Mycolicibacterium smegmatis gyrA – DNA gyrase subunit A [P48354]

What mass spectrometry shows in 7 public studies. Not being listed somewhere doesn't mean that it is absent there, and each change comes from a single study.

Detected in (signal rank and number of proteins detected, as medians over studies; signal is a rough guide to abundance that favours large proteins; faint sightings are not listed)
cultured cells  no. 250 of 3200 (6 studies, 17 to 490)

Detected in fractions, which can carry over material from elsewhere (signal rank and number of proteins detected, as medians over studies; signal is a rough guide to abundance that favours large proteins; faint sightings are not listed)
cultured cells, soluble fraction  no. 66 of 1600 (1 study)
cultured cells, ribosomes  no. 190 of 3100 (1 study)